**Protein IolH (iolH), Bacillus subtilis**

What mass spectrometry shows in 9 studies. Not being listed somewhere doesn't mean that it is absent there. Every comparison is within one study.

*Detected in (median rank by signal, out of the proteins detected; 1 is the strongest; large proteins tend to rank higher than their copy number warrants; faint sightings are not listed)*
cultured cells; rank 280 of 1700 (4 studies, 190 to 1200)
spores and germinating cells; rank 500 of 1500 (1 study)
spores; rank 520 of 1300 (1 study)
pellicle biofilm; rank 1200 of 2500 (1 study)

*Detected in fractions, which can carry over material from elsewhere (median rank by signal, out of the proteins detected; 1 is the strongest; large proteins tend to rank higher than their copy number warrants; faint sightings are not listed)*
cultured cells, cytosol; rank 49 of 800 (1 study)

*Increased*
Bacillus subtilis 168 cells grown in LB; transition phase vs late exponential phase, wild type: 3.7-fold (n=4)

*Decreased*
Bacillus subtilis PY79 cells with stop codons in rsbRA and rsbS and deletion of other stressosome components; 3% ethanol (60 min) vs untreated, in rsbRA/rsbS stop-codon strain: 1.5-fold (n=3)
Bacillus subtilis cultures grown in LB medium at 37 °C; 30 min at 54 °C vs before heat shock, ymcA deletion: 2.4-fold (n=3)
Bacillus subtilis cultures grown in LB medium at 37 °C; 60 min at 54 °C vs before heat shock, ymcA deletion: 4-fold (n=3)
pellicle biofilm of Bacillus subtilis NCIB 3610; 20 h vs 8 h of biofilm growth: 4.6-fold (n=3)
pellicle biofilm of Bacillus subtilis NCIB 3610; 32 h vs 8 h of biofilm growth: 3.7-fold (n=3)